## Sus scrofa NMNAT3 – Nicotinamide-nucleotide adenylyltransferase [A0A5G2RAR2]

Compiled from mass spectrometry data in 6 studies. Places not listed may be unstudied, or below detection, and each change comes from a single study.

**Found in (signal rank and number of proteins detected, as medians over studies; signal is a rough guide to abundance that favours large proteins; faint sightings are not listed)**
* pituitary gland  #2600 of 6400 (1 study)
* heart left ventricle  #2100 of 3500 (1 study)
* longissimus dorsi muscle  #3200 of 5100 (1 study)
* pancreas  #4000 of 6500 (2 studies, 3700 to 4300)

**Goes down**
* Duchenne muscular dystrophy model (DMD exon 52 deletion) vs wild type, in skeletal muscle (tibialis cranialis) of 3.5-month-old pigs: 2.1-fold (n=3)